Homo sapiens TRIM55 (Tripartite motif-containing protein 55) [Q9BYV6]

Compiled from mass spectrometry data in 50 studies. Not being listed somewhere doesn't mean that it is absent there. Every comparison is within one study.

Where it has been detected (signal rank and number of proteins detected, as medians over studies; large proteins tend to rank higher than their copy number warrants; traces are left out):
* cardiac organoids | #720 of 5200 (2 studies, 680 to 760)
* right atrium | #900 of 5200 (2 studies, 710 to 1100)
* cardiac microtissue | #730 of 3300 (1 study)
* iPSC-derived cardiomyocytes | #750 of 3300 (5 studies, 560 to 920)
* left atrium | #1300 of 5300 (1 study)
* myocardium | #1000 of 2800 (1 study)
* left ventricle | #1400 of 5000 (5 studies, 1300 to 1500)
* heart | #1200 of 3500 (4 studies, 1000 to 1600)
* heart left ventricle | #1600 of 5500 (3 studies, 1200 to 1900)
* right atrial appendage | #1500 of 3900 (1 study)
* stem cell-derived cardiomyocyte aggregates | #1500 of 4000 (1 study)
* interventricular septum | #1900 of 5400 (1 study)
* left atrial appendage | #1300 of 2200 (1 study)
* iPSC-derived cardiac cells | #2300 of 6800 (1 study)
* OVCAR-3 cells | #2600 of 7300 (1 study)
* OV231 cells | #2900 of 7200 (1 study)
* left ventricle myocardium | #1900 of 2800 (1 study)
* skeletal muscle fibers | #2000 of 3200 (1 study)
* iPSC-derived cardioids | #2600 of 4600 (1 study)
* soleus muscle | #3000 of 5800 (1 study)
* SNU-423 cells | #4100 of 6600 (1 study)
* renal proximal tubular epithelial cells (Homo sapiens with BK polyomavirus) | #4200 of 6400 (1 study)
* renal proximal tubular epithelial cells | #4400 of 6400 (1 study)
* HMC3 cells | #5500 of 8200 (1 study)
* IMR-90 cells | #5800 of 8500 (1 study)
* kidney tubular epithelial cells | #6200 of 9200 (1 study)

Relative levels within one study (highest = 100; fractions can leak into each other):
* HCC2157 cells 100, HCC1937 cells 83, MDA-MB-231 cells 43, BT-549 cells 38, down to HCC1599 cells 27

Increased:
* human embryonic stem cell-derived skeletal muscle myotubes (GENEA016 line) differentiated in culture; follistatin vs untreated: 2.3-fold (n=3)
* proliferative early-passage human IMR90 lung fibroblasts; Inflachromene (5 days) vs untreated: quantified only in Inflachromene (n=3)
* H9 human embryonic stem cells differentiating into induced neurons by NGN2 induction; day 1 vs day 0 of neuronal differentiation: 3.4-fold (n=2)
* H9 human embryonic stem cells differentiating into induced neurons by NGN2 induction; day 2 vs day 0 of neuronal differentiation: 2.7-fold (n=2)
* H9 human embryonic stem cells differentiating into induced neurons by NGN2 induction; day 4 vs day 0 of neuronal differentiation: 1.3-fold (n=2)
* human iPSC-derived cardiomyocytes; day 60 vs day 5 of maturation, wild type: 97-fold (n=3)
* human iPSC-derived cardiomyocytes; day 60 vs day 5 of maturation, cTnC D65A mutant: 15-fold (n=3)
* immortalized human KM155C25 skeletal muscle satellite cells; differentiation day 2 (48 h) vs proliferating myoblasts (day -1): 1.3-fold (n=3)
* immortalized human KM155C25 skeletal muscle satellite cells; differentiation day 3 (72 h) vs proliferating myoblasts (day -1): 2.2-fold (n=3)
* immortalized human KM155C25 skeletal muscle satellite cells; differentiation day 4 (96 h) vs proliferating myoblasts (day -1): 3-fold (n=3)
* cytosolic fraction of human MB135 myoblasts with inducible PABPN1 Ala16; doxycycline-induced expanded PABPN1 (Ala16) vs vehicle: 2.3-fold (n=3)
* human MiaPaCa-2 pancreatic cancer cells; WEHI-092 (10 µM, 24 h) vs DMSO: 1.6-fold (n=5)
* human MO3.13 oligodendroglial cell line; PMA (96 h) vs untreated: quantified only in PMA 96 h (n=3)
* human MO3.13 oligodendroglial cell line; PMA vs untreated: 4.5-fold (n=3)
* primary human myotubes differentiated in culture from skeletal muscle myoblasts in serum-free medium; IGF1 supplementation vs none, day 3 of differentiation: 1.8-fold (n=4)
* primary human myotubes differentiated in culture from skeletal muscle myoblasts in serum-free medium; day 10 vs day 1 of differentiation, without IGF1: 3.6-fold (n=4)
* primary human myotubes differentiated in culture from skeletal muscle myoblasts in serum-free medium; day 10 vs day 1 of differentiation, with IGF1: 5.5-fold (n=4)

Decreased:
* human HCC827 lung adenocarcinoma cells; gefitinib-resistant HCC827/GR vs parental HCC827: quantified only in HCC827 parental (n=3)
* proliferative early-passage human IMR90 lung fibroblasts; DMAG-17 (3 days) vs untreated: quantified only in untreated (n=3)
* human IMR90 lung fibroblasts; replicative senescence vs proliferative: quantified only in Proliferative (n=4)
* human IMR90 lung fibroblasts; replicative senescence vs proliferative, both treated with 8 uM Bortezomib for 4 h: quantified only in Prolif. + Bortezomib (n=4)
* H9 human embryonic stem cells differentiating into induced neurons by NGN2 induction; day 6 vs day 0 of neuronal differentiation: 1.5-fold (n=2)
* human OVCAR3 ovarian cancer cells; wheldone (1 µM, 24 h) vs DMSO: 1.7-fold (n=3)
* human SH-SY5Y neuroblastoma cells; differentiation for 10 days vs undifferentiated, wild type: 1.6-fold (n=3)

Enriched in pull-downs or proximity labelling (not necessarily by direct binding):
* anti-FLAG pull-downs from lactate-purified human pluripotent stem cell-derived cardiomyocytes; FLAG-ALPK3 pull-down vs empty vector control pull-down: 3.7-fold (n=5)

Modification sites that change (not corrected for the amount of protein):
* K293 ubiquitylation (GlyGly on lysine) (Q9BYV6): left atrial appendage tissue of patients undergoing cardiac valve surgery; atrial fibrillation vs sinus rhythm: 2.2-fold lower (n=3)
* K49 ubiquitylation (GlyGly on lysine) (Q9BYV6): left atrial appendage tissue of patients undergoing cardiac valve surgery; atrial fibrillation vs sinus rhythm: 2.3-fold lower (n=3)
* K8 ubiquitylation (GlyGly on lysine) (Q9BYV6): left atrial appendage tissue of patients undergoing cardiac valve surgery; atrial fibrillation vs sinus rhythm: 1.9-fold lower (n=3)